Gm55359, Predicted gene, 55359 in Mus musculus [A0A2I3BQS8]

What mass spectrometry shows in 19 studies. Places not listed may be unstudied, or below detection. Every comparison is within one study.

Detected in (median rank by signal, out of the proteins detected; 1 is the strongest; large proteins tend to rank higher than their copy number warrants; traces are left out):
- neural progenitor cells — #1700 of 6300 (1 study)
- pluripotent stem cells — #2200 of 7000 (1 study)
- intestinal crypts — #1900 of 4100 (1 study)
- spermatogonia — #2500 of 4600 (1 study)
- embryonic fibroblasts — #4100 of 7900 (2 studies, 3800 to 4300)
- intestinal epithelial cells — #4200 of 7300 (1 study)
- MIN6 cells — #4900 of 8300 (1 study)
- primary myoblasts — #4200 of 6000 (1 study)
- hippocampal neurons — #5100 of 8000 (1 study)
- fibroblasts — #5300 of 7900 (1 study)
- hepatoma cells — #5500 of 8600 (1 study)

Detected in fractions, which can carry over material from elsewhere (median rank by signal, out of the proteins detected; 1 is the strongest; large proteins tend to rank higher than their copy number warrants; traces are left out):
- mesothelial cells, membranes — #1500 of 6000 (1 study)

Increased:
- primary CD4+ T cells from mice transduced with an empty vector | CD3/CD28 activation for 24 h vs non-stimulated, empty vector | 1.8-fold (n=4)
- primary CD4+ T cells from mice transduced with an empty vector | CD3/CD28 activation for 48 h vs non-stimulated, empty vector | 2.1-fold (n=4)
- CD8+ T cells from wild-type mice | CD3/CD28 stimulation for 48 h vs not stimulated, Foxk1 knockout | 3.3-fold (n=4)
- mouse embryonic fibroblasts and early iPSC colonies during reprogramming with Yamanaka factors | CYLD-deficient vs wild-type, day 3 of reprogramming | 1.6-fold (n=3)
- mouse embryonic fibroblasts and early iPSC colonies during reprogramming with Yamanaka factors | CYLD-deficient vs wild-type, day 4 of reprogramming | 1.7-fold (n=3)
- mouse embryonic fibroblasts and early iPSC colonies during reprogramming with Yamanaka factors | day 3 vs day 0 of reprogramming, CYLD-deficient | 1.8-fold (n=3)
- ultrapure mitochondria isolated from hearts of 17-week-old mice | Ssbp1 knockout vs control | 1.4-fold (n=5)

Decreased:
- single pre-implantation mouse embryos | mTOR inhibitor (5 days) vs normal E4.5 | 2-fold (n=4)
- primary CD4+ T cells from mice transduced with a Foxk1 vector vs primary CD4+ T cells from mice transduced with an empty vector | FOXK1 overexpression vs empty vector, both activated with CD3/CD28 for 48 h | 1.7-fold (n=4)
- mouse MBEC4 brain microvascular endothelial cells | low arginine vs normal arginine medium, both with DMSO | 1.7-fold (n=3)
- mouse MBEC4 brain microvascular endothelial cells | low arginine vs normal arginine medium, both with GCN2iB | 2-fold (n=3)